Intelectin-2 (ITLN2), Homo sapiens

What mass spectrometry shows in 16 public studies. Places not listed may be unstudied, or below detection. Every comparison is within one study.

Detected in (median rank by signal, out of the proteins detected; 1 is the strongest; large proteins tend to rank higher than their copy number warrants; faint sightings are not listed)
- gut microbiome (microbial community with Homo sapiens) [#23 of 790 (1 study)]
- stool [#78 of 370 (1 study)]
- feces (microbial community with Homo sapiens) [#86 of 260 (5 studies, 17 to 140)]
- feces [#220 of 610 (1 study)]
- duodenum [#370 of 1500 (1 study)]
- ileum [#630 of 3500 (1 study)]
- municipal wastewater influent (microbial community with Homo sapiens) [#1200 of 9000 (1 study)]
- stool microbiome (microbial community with Homo sapiens) [#350 of 720 (1 study)]
- terminal ileum [#680 of 1500 (1 study)]
- right atrial appendage [#1600 of 3900 (1 study)]
- jejunal mucosa [#2100 of 6400 (1 study)]
- jejunal enterocytes [#4200 of 6200 (1 study)]

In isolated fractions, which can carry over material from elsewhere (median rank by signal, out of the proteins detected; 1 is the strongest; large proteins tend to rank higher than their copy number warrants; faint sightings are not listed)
- HCC4018 cells, culture medium [#240 of 1500 (1 study)]